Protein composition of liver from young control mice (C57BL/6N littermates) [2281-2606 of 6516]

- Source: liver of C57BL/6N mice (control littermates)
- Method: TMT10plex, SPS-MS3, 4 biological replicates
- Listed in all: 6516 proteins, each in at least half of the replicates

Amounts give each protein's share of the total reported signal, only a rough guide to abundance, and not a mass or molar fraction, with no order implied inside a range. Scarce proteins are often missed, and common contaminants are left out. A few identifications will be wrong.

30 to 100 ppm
- Abhd11 – sn-1-specific diacylglycerol lipase ABHD11
- Acot13 – Acyl-coenzyme A thioesterase 13
- Acp2 – Lysosomal acid phosphatase
- Afmid – Kynurenine formamidase
- Agt – Angiotensinogen
- Aimp2 – Aminoacyl tRNA synthase complex-interacting multifunctional protein 2
- Akr1c19 – Aldo-keto reductase family 1, member C19
- Akr1e2 – 1,5-anhydro-D-fructose reductase
- Akt2 – RAC-beta serine/threonine-protein kinase
- Aldoc – Fructose-bisphosphate aldolase C
- Alkbh3 – Alpha-ketoglutarate-dependent dioxygenase alkB homolog 3
- Ankzf1 – tRNA endonuclease ANKZF1
- Apex1 – DNA repair nuclease/redox regulator APEX1
- Araf – Serine/threonine-protein kinase A-Raf
- Arf1/Arf3/Arf2 – ADP-ribosylation factor 1
- Arfgap3 – ADP-ribosylation factor GTPase-activating protein 3
- Arfgef2 – Brefeldin A-inhibited guanine nucleotide-exchange protein 2
- Arhgap12 – Rho GTPase-activating protein 12
- Arhgap17 – Rho GTPase-activating protein 17
- Arrb1 – Beta-arrestin-1
- Atad1 – Outer mitochondrial transmembrane helix translocase
- Atad2b – ATPase family, AAA domain containing 2B
- Ate1 – Arginyl-tRNA--protein transferase 1
- Aup1 – Lipid droplet-regulating VLDL assembly factor AUP1
- Baz2b – Bromodomain adjacent to zinc finger domain protein 2B
- Bcl7a – B-cell CLL/lymphoma 7 protein family member A
- Bod1l – Biorientation of chromosomes in cell division protein 1-like 1
- Brap – BRCA1-associated protein
- Brd2 – Bromodomain-containing protein 2
- C5 – Complement C5
- Camk2d – Calcium/calmodulin-dependent protein kinase type II subunit delta
- Carhsp1 – Calcium-regulated heat stable protein 1
- Casp3 – Caspase-3
- Casp7 – Caspase-7
- Cbx8 – Chromobox protein homolog 8
- Cc2d1a – Coiled-coil and C2 domain-containing protein 1A
- Ccdc12 – Coiled-coil domain-containing protein 12
- Ccdc90b – Coiled-coil domain-containing protein 90B, mitochondrial
- Cers2 – Ceramide synthase 2
- Champ1 – Chromosome alignment-maintaining phosphoprotein 1
- Chd2 – Chromodomain-helicase-DNA-binding protein 2
- Chmp7 – Charged multivesicular body protein 7
- Chtop – Chromatin target of PRMT1 protein
- Clic1 – Chloride intracellular channel protein 1
- Clns1a – Methylosome subunit pICln
- Coa7 – Cytochrome c oxidase assembly factor 7
- Col5a1 – Collagen alpha-1(V) chain
- Commd1 – COMM domain-containing protein 1
- Cops8 – COP9 signalosome complex subunit 8
- Coq5 – 2-methoxy-6-polyprenyl-1,4-benzoquinol methylase, mitochondrial
- Cpsf7 – Cleavage and polyadenylation specificity factor subunit 7
- Crybg1 – Crystallin beta-gamma domain containing 1
- Csnk1a1 – Casein kinase I isoform alpha
- Csrp2 – Cysteine and glycine-rich protein 2
- Cwc22 – Pre-mRNA-splicing factor CWC22 homolog
- Cyp3a13 – Cytochrome P450 3A13
- Cyp3a16 – Cytochrome P450 3A16
- Dcps – m7GpppX diphosphatase
- Dctn3 – Dynactin subunit 3
- Dcun1d1 – DCN1-like protein 1
- Ddx27 – Probable ATP-dependent RNA helicase DDX27
- Ddx50 – ATP-dependent RNA helicase DDX50
- Diaph2 – Protein diaphanous homolog 2
- Dis3 – Exosome complex exonuclease RRP44
- Dnajb12 – DnaJ homolog subfamily B member 12
- Dnajc13 – DnaJ heat shock protein family (Hsp40) member C13
- Dnttip2 – Deoxynucleotidyltransferase terminal-interacting protein 2
- Dpm1 – Dolichol-phosphate mannosyltransferase subunit 1
- Dusp3 – Dual specificity protein phosphatase 3
- Dync1li2 – Cytoplasmic dynein 1 light intermediate chain 2
- Dynlrb1 – Dynein light chain roadblock-type 1
- Eef1e1 – Eukaryotic translation elongation factor 1 epsilon-1
- Eif2b5 – Translation initiation factor eIF2B subunit epsilon
- Eif3k – Eukaryotic translation initiation factor 3 subunit K
- Eloc – Elongin-C
- Emc1 – ER membrane protein complex subunit 1
- Erbin – Erbin
- Ero1a – ERO1-like protein alpha
- Ethe1 – Persulfide dioxygenase ETHE1, mitochondrial
- Evi5 – Ecotropic viral integration site 5 protein
- Fabp7 – Fatty acid-binding protein, brain
- Fadd – FAS-associated death domain protein
- Fads2 – Acyl-CoA 6-desaturase
- Fam114a2 – Protein FAM114A2
- Fkbp10 – Peptidyl-prolyl cis-trans isomerase FKBP10
- Fkbp9 – Peptidyl-prolyl cis-trans isomerase FKBP9
- Foxk1 – Forkhead box protein K1
- Fryl – FRY like transcription coactivator
- Gaa – Lysosomal alpha-glucosidase
- Gab1 – GRB2-associated-binding protein 1
- Galk2 – N-acetylgalactosamine kinase
- Galm – Galactose mutarotase
- Gar1 – H/ACA ribonucleoprotein complex subunit 1
- Gfus – GDP-L-fucose synthase
- Gid8 – Glucose-induced degradation protein 8 homolog
- Glb1 – Beta-galactosidase
- Gpld1 – Phosphatidylinositol-glycan-specific phospholipase D
- Grcc10 – Protein C10
- Gtf2e2 – General transcription factor IIE subunit 2
- Gtf2f2 – General transcription factor IIF subunit 2
- Guk1 – Guanylate kinase
- H2bu2/H2bc26 – H2B.U histone 2
- Helz2 – 3'-5' exoribonuclease HELZ2
- Hmgcs1 – Hydroxymethylglutaryl-CoA synthase, cytoplasmic
- Hook1 – Protein Hook homolog 1
- Hsd3b7 – 3 beta-hydroxysteroid dehydrogenase type 7
- Htra2 – Serine protease HTRA2, mitochondrial
- Iah1 – Isoamyl acetate-hydrolyzing esterase 1 homolog
- Iba57 – Iron-sulfur cluster assembly factor IBA57, mitochondrial
- Ibtk – Inhibitor of Bruton tyrosine kinase
- Igf2r – Cation-independent mannose-6-phosphate receptor
- Igkc – Immunoglobulin kappa constant
- Ints6 – Integrator complex subunit 6
- Irf2bp2 – Interferon regulatory factor 2-binding protein 2
- Kdm1a – Lysine-specific histone demethylase 1A
- Kdm3b – Lysine-specific demethylase 3B
- Keg1 – Glycine N-acyltransferase-like protein Keg1
- Khdrbs3 – KH domain-containing, RNA-binding, signal transduction-associated protein 3
- Kif1b – Kinesin-like protein KIF1B
- Klkb1 – Plasma kallikrein
- Krt7 – Keratin, type II cytoskeletal 7
- Lama5 – Laminin subunit alpha-5
- Lcp2 – Lymphocyte cytosolic protein 2
- Limd2 – LIM domain-containing protein 2
- Lims1 – LIM and senescent cell antigen-like-containing domain protein 1
- Lin7c – Protein lin-7 homolog C
- Lman2 – Vesicular integral-membrane protein VIP36
- Lrrfip1 – Leucine rich repeat (in FLII) interacting protein 1
- Lsg1 – Large subunit GTPase 1 homolog
- Lsm12 – Protein LSM12
- Lsr – Lipolysis-stimulated lipoprotein receptor
- Ltf – Lactotransferrin
- Lyn – Tyrosine-protein kinase Lyn
- Macrod1 – ADP-ribose glycohydrolase MACROD1
- Mad1l1 – Mitotic spindle assembly checkpoint protein MAD1
- Maea – E3 ubiquitin-protein transferase MAEA
- Man2a1 – Alpha-mannosidase 2
- Map2k2 – Dual specificity mitogen-activated protein kinase kinase 2
- Map4k4 – Mitogen-activated protein kinase kinase kinase kinase 4
- Mapre2 – Microtubule-associated protein RP/EB family member 2
- Mcts1 – Malignant T-cell-amplified sequence 1
- Mcur1 – Mitochondrial calcium uniporter regulator 1
- Mdp1 – Magnesium-dependent phosphatase 1
- Mfap1b/Mfap1a – Microfibrillar-associated protein 1B
- Mgll – Monoglyceride lipase
- Micos13 – MICOS complex subunit MIC13
- Mif – Macrophage migration inhibitory factor
- Mink1 – Misshapen-like kinase 1
- Mocs3 – Adenylyltransferase and sulfurtransferase MOCS3
- Mpdz – Multiple PDZ domain protein
- Mrpl15 – Large ribosomal subunit protein uL15m
- Mrpl18 – Large ribosomal subunit protein uL18m
- Mrpl19 – Large ribosomal subunit protein bL19m
- Mrpl22 – Large ribosomal subunit protein uL22m
- Mrps17 – Small ribosomal subunit protein uS17m
- Msh2 – DNA mismatch repair protein Msh2
- Mtap – S-methyl-5'-thioadenosine phosphorylase
- Mtor – Serine/threonine-protein kinase mTOR
- Mtss1 – Protein MTSS 1
- Myg1 – MYG1 exonuclease
- Myh1 – Myosin-1
- Nae1 – NEDD8-activating enzyme E1 regulatory subunit
- Naglu – Alpha-N-acetylglucosaminidase
- Nat10 – RNA cytidine acetyltransferase
- Ncbp2 – Nuclear cap-binding protein subunit 2
- Ncln – BOS complex subunit NCLN
- Ncoa5 – Nuclear receptor coactivator 5
- Ndufaf4 – NADH dehydrogenase [ubiquinone] 1 alpha subcomplex assembly factor 4
- Ndufb7 – NADH dehydrogenase [ubiquinone] 1 beta subcomplex subunit 7
- Nfic – Nuclear factor 1 C-type
- Ngly1 – Peptide-N(4)-(N-acetyl-beta-glucosaminyl)asparagine amidase
- Nhlrc2 – NHL repeat-containing protein 2
- Nid2 – Nidogen-2
- Nipbl – Nipped-B-like protein
- Nit1 – Deaminated glutathione amidase
- Nop10 – H/ACA ribonucleoprotein complex subunit 3
- Nr3c1 – Glucocorticoid receptor
- Nudt9 – ADP-ribose pyrophosphatase, mitochondrial
- Otud4 – OTU domain-containing protein 4
- Pbrm1 – Protein polybromo-1
- Pcp4l1 – Purkinje cell protein 4-like protein 1
- Pdcd10 – Programmed cell death protein 10
- Pdcd11 – Protein RRP5 homolog
- Pds5a – Sister chromatid cohesion protein PDS5 homolog A
- Pi4kb – Phosphatidylinositol 4-kinase beta
- Pik3r1 – Phosphatidylinositol 3-kinase regulatory subunit alpha
- Pkp4 – Plakophilin-4
- Polr2b – DNA-directed RNA polymerase II subunit RPB2
- Pom121 – Nuclear envelope pore membrane protein POM 121
- Ppm1f – Protein phosphatase 1F
- Ppme1 – Protein phosphatase methylesterase 1
- Ppp2r5a – Serine/threonine-protein phosphatase 2A 56 kDa regulatory subunit alpha isoform
- Ppp2r5d – Serine/threonine-protein phosphatase 2A 56 kDa regulatory subunit
- Ppp4r2 – Serine/threonine-protein phosphatase 4 regulatory subunit 2
- Ppp6r3 – Serine/threonine-protein phosphatase 6 regulatory subunit 3
- Pqbp1 – Polyglutamine-binding protein 1
- Prpsap1 – Phosphoribosyl pyrophosphate synthase-associated protein 1
- Psmb3 – Proteasome subunit beta type-3
- Psmd5 – 26S proteasome non-ATPase regulatory subunit 5
- Ptcd3 – Small ribosomal subunit protein mS39
- Ptpn12 – Tyrosine-protein phosphatase non-receptor type 12
- Pym1 – Partner of Y14 and mago
- Q91Z58 – Uncharacterized protein C6orf132 homolog
- Rab10 – Ras-related protein Rab-10
- Rab18 – Ras-related protein Rab-18
- Rab1b – Ras-related protein Rab-1B
- Rab2a/Rab2b – Ras-related protein Rab-2A
- Rab3gap1 – Rab3 GTPase-activating protein catalytic subunit
- Rab6a – Ras-related protein Rab-6A
- Ranbp10 – Ran-binding protein 10
- Rap1gds1 – Rap1 GTPase-GDP dissociation stimulator 1
- Raver1 – Ribonucleoprotein PTB-binding 1
- Rbbp7 – Histone-binding protein RBBP7
- Rbm27 – RNA-binding protein 27
- Rbm6 – RNA binding motif protein 6
- Rbm8a – RNA-binding protein 8A
- Rdh13 – Retinol dehydrogenase 13
- Reps1 – RalBP1-associated Eps domain-containing protein 1
- Rnpep – Aminopeptidase B
- Rprd2 – Regulation of nuclear pre-mRNA domain-containing protein 2
- Rps27l – Small ribosomal subunit protein eS27-like
- S100a13 – Protein S100-A13
- Samm50 – Sorting and assembly machinery component 50 homolog
- Sar1a – Small COPII coat GTPase SAR1A
- Scaf11 – SR-related CTD-associated factor 11
- Scrib – Protein scribble homolog
- Sdf2 – Stromal cell-derived factor 2
- Sdr39u1 – Epimerase family protein SDR39U1
- Sec16b – Protein transport protein Sec16B
- Sec61b – Protein transport protein Sec61 subunit beta
- Sec62 – Translocation protein SEC62
- Selenoo – Protein adenylyltransferase SelO, mitochondrial
- Sephs1 – Selenide, water dikinase 1
- Sepsecs – O-phosphoseryl-tRNA(Sec) selenium transferase
- Septin8 – Septin-8
- Sf3b5 – Splicing factor 3B subunit 5
- Sfxn2 – Sideroflexin-2
- Shc1 – SHC-transforming protein 1
- Shroom1 – Protein Shroom1
- Sin3a – Paired amphipathic helix protein Sin3a
- Sirt2 – NAD-dependent protein deacetylase sirtuin-2
- Slc16a1 – Monocarboxylate transporter 1
- Slc25a23 – Mitochondrial adenyl nucleotide antiporter SLC25A23
- Slc26a1 – Sulfate anion transporter 1
- Slc2a2 – Solute carrier family 2, facilitated glucose transporter member 2
- Slc4a1ap – Solute carrier family 4 (anion exchanger), member 1, adaptor protein
- Smarcc1 – SWI/SNF complex subunit SMARCC1
- Snf8 – Vacuolar-sorting protein SNF8
- Snrpc – U1 small nuclear ribonucleoprotein C
- Snrpd1 – Small nuclear ribonucleoprotein Sm D1
- Soat2 – Sterol O-acyltransferase 2
- Sox5 – Transcription factor SOX-5
- Spast – Spastin
- Spg7 – Mitochondrial inner membrane m-AAA protease component paraplegin
- Spryd4 – SPRY domain-containing protein 4
- Sra1 – Steroid receptor RNA activator 1
- Srp9 – Signal recognition particle 9 kDa protein
- Srrm1 – Serine/arginine repetitive matrix protein 1
- Srsf5 – Serine/arginine-rich splicing factor 5
- Stab1 – Stabilin-1
- Steap4 – Metalloreductase STEAP4
- Stk24 – Serine/threonine-protein kinase 24
- Strbp – Spermatid perinuclear RNA-binding protein
- Strn3 – Striatin-3
- Strn4 – Striatin-4
- Stx17 – Syntaxin-17
- Stx5 – Syntaxin-5
- Stxbp2 – Syntaxin-binding protein 2
- Sugp1 – SURP and G-patch domain-containing protein 1
- Sun2 – SUN domain-containing protein 2
- Supv3l1 – ATP-dependent RNA helicase SUPV3L1, mitochondrial
- Surf1 – Surfeit locus protein 1
- Swap70 – Switch-associated protein 70
- Syf2 – Pre-mRNA-splicing factor SYF2
- Sympk – Symplekin
- Syne1 – Nesprin-1
- Synrg – Synergin gamma
- Tacc1 – Transforming acidic coiled-coil-containing protein 1
- Tbc1d5 – TBC1 domain family member 5
- Tbc1d8b – TBC1 domain family member 8B
- Tcea3 – Transcription elongation factor A protein 3
- Tf – Serotransferrin
- Thoc1 – THO complex subunit 1
- Thoc7 – THO complex subunit 7 homolog
- Thop1 – Thimet oligopeptidase
- Tiprl – TIP41-like protein
- Tma7 – Translation machinery-associated protein 7
- Tmed4 – Transmembrane emp24 domain-containing protein 4
- Tmed7 – Transmembrane emp24 domain-containing protein 7
- Tmed9 – Transmembrane emp24 domain-containing protein 9
- Tmem30a – Cell cycle control protein 50A
- Tollip – Toll-interacting protein
- Tom1 – Target of Myb1 membrane trafficking protein
- Tor1aip2 – Torsin-1A-interacting protein 2
- Trappc8 – Trafficking protein particle complex 8
- Triap1 – TP53-regulated inhibitor of apoptosis 1
- Tsfm – Elongation factor Ts, mitochondrial
- Tsn – Translin
- Ttc1 – Tetratricopeptide repeat protein 1
- U2af1 – Splicing factor U2AF 35 kDa subunit
- Ubap1 – Ubiquitin-associated protein 1
- Ube2l6 – Ubiquitin/ISG15-conjugating enzyme E2 L6
- Ugt2b17 – UDP-glucuronosyltransferase 2B17
- Ugt2b36 – UDP-glucuronosyltransferase
- Umps – Uridine 5'-monophosphate synthase
- Unc45a – Protein unc-45 homolog A
- Uqcrh – Cytochrome b-c1 complex subunit 6, mitochondrial
- Urah – 5-hydroxyisourate hydrolase
- Uri1 – Unconventional prefoldin RPB5 interactor
- Usp19 – Ubiquitin carboxyl-terminal hydrolase 19
- Utp14a – U3 small nucleolar RNA-associated protein 14 homolog A
- Vps35 – Vacuolar protein sorting-associated protein 35
- Wars2 – Tryptophan--tRNA ligase, mitochondrial
- Wasf2 – Actin-binding protein WASF2
- Wdr5 – WD repeat-containing protein 5
- Wiz – Protein Wiz
- Xpc – DNA repair protein complementing XP-C cells homolog
- Xrcc5 – X-ray repair cross-complementing protein 5
- Xrn1 – 5'-3' exoribonuclease 1
- Yap1 – Transcriptional coactivator YAP1
- Ythdc1 – YTH domain-containing protein 1
- Zc3h18 – Zinc finger CCCH domain-containing protein 18
- Zc3hav1 – Zinc finger CCCH-type antiviral protein 1
- Znf598 – E3 ubiquitin-protein ligase ZNF598
- Zw10 – Centromere/kinetochore protein zw10 homolog
- Zyx – Zyxin